Title: Homo sapiens TCF7 (Transcription factor 7)

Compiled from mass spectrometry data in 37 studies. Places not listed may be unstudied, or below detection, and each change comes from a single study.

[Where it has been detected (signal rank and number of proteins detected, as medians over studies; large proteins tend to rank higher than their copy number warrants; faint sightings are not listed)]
T-ALL cells — no. 640 of 7500 (1 study)
KARPAS-45 cells — no. 990 of 3400 (1 study)
CD4+ T cells — no. 2000 of 7700 (2 studies, 1600 to 2500)
thymus — no. 1300 of 3100 (1 study)
MOLT-16 cells — no. 1400 of 3400 (1 study)
Jurkat cells — no. 2100 of 7000 (8 studies, middle half 2000 to 3100)
HPB-ALL cells — no. 1500 of 3200 (1 study)
CCRF-CEM cells — no. 1600 of 3600 (1 study)
P12-ICHIKAWA cells — no. 1500 of 3300 (1 study)
naive T cells — no. 2100 of 5400 (1 study)
SK-N-BE(2) cells — no. 2500 of 7600 (1 study)
memory T cells — no. 2100 of 5500 (1 study)
SUP-T1 cells — no. 1600 of 3100 (1 study)
ALL-SIL cells — no. 1800 of 3300 (1 study)
peripheral blood mononuclear cells — no. 2600 of 6500 (2 studies, 2100 to 3200)
conventional CD4+ T cells — no. 1900 of 3000 (1 study)
MV4-11 cells — no. 3100 of 7400 (1 study)
CD4+CCR6+ T cells — no. 3000 of 5000 (1 study)
MOLT-4 cells — no. 3300 of 5600 (2 studies, 3100 to 3600)
breast — no. 3600 of 5900 (1 study)
SW480 cells — no. 4600 of 8800 (2 studies, 4500 to 4700)
melanoma — no. 4400 of 7300 (1 study)
RC-K8 cells — no. 4700 of 7800 (1 study)
SEM cells — no. 5000 of 8100 (1 study)
iPSC-derived cardiomyocytes — no. 7600 of 11000 (1 study)

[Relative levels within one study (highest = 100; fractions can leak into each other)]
HPB-ALL cells 100, MOLT-3 cells 100, MOLT-4 cells 97, RPMI-8402 cells 88, down to 697 cells 8
Jurkat cells 100, CAL-33 cells 10

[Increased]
cultured human cells | covalent PIN1 inhibitor CL71 vs DMSO | 1.4x (n=2)
H9 human embryonic stem cells differentiating into induced neurons by NGN2 induction | day 2 vs day 0 of neuronal differentiation | 1.8x (n=2)
human SEM B-cell acute lymphoblastic leukemia cells carrying an auxin-inducible degron on CTCF | CTCF degradation by IAA (48 h) vs untreated | 1.4x (n=3)

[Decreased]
primary B cells isolated from human peripheral blood and cultured | EBV infection (2 days) vs uninfected | 2.5x (n=3)
primary B cells isolated from human peripheral blood and cultured | EBV infection (4 days) vs uninfected | 2x (n=3)
human HEK293T cells | MARCHF6 knockout vs non-targeting control | 1.5x (n=3)
human NCI-H1944 lung adenocarcinoma cells | IFN-γ (24 h) vs no IFN-γ, both with negative control siRNA | 1.4x (n=3)
human NCI-H1944 lung adenocarcinoma cells | IFN-γ (48 h) vs no IFN-γ, both with negative control siRNA | 2.2x (n=3)
human RC-K8 lymphoma cell clones | ZNF217 knockout vs wild type | 2x (n=4)

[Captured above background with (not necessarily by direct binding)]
BirA fusion streptavidin pull-downs from human CTV-1 cells | PU.1 ΔQ-BirA vs NLS-BirA | 3.2x (n=3)
GFP-Trap pull-downs from human HEK293 cells overexpressing EGFP-tagged constructs | EGFP-MAST1 truncation mast27 pull-down vs EGFP alone | quantified only in MAST1 trunc 27 (n=3)
GFP-Trap pull-downs from human HEK293 cells overexpressing EGFP-tagged constructs | EGFP-MAST1 truncation mast116 pull-down vs EGFP alone | quantified only in MAST1 trunc 116 (n=3)
GFP-Trap pull-downs from human HEK293 cells overexpressing EGFP-tagged constructs | EGFP-MAST1 truncation mast168 pull-down vs EGFP alone | quantified only in MAST1 trunc 168 (n=3)
ChIP pull-downs of crosslinked chromatin from human Jurkat cells | MYB ChIP vs IgG ChIP, both DMSO-treated | quantified only in DMSO MYB (n=4)
ChIP pull-downs of crosslinked chromatin from human Jurkat cells | MYB ChIP vs IgG ChIP, both dTAG-treated | quantified only in dTAG MYB (n=4)

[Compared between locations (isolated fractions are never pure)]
Homo sapiens CD4+ T cells | nucleus vs cytosol, resting cells | 4.7x higher (n=3)
laser-microdissected epithelial cells from human fallopian tube lesions and high-grade serous carcinoma | FOXJ1-positive vs FOXJ1-negative epithelium | 2x higher (n=25)
Homo sapiens | regulatory T cells vs conventional CD4+ T cells | 2.3x lower (n=3)

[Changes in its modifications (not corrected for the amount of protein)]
S40 phosphorylation (P36402): human RC-K8 lymphoma cell clones | ZNF217 knockout vs wild type | 3.2x lower (n=4)